**ABC-type transport system, aminoacid-family extracellular solute-binding protein (CD630_07500) in Clostridioides difficile [Q189U7]**

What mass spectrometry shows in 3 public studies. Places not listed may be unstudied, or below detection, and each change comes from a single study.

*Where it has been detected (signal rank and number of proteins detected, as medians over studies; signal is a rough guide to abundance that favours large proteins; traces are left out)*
- cultured cells | #1000 of 1700 (2 studies, 950 to 1100)
- cultured cells (Clostridioides difficile with Agathobacter rectalis) | #1200 of 1700 (1 study)

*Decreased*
- spores of Clostridioides difficile 630 vs vegetative cells of Clostridioides difficile 630 grown in culture; spores vs vegetative cells: 48× (n=3)